== Gallus gallus G protein signaling modulator 1 (GPSM1) ==

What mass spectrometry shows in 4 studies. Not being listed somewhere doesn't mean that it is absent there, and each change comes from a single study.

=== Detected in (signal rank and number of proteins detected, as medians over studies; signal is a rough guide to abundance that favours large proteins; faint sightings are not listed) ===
DT40 cells | no. 2600 of 5100 (2 studies, 2200 to 3000)
brain | no. 4300 of 6300 (1 study)

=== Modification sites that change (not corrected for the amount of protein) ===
S428 phosphorylation (E1BS79): diapause (cold storage at 16 °C for about a week) vs fresh, in chicken embryos (blastoderm): 1.5-fold lower (n=3)
S428 phosphorylation (E1BS79): 4 h incubation at 37.8 °C vs diapause, in chicken embryos (blastoderm): 1.6-fold higher (n=3)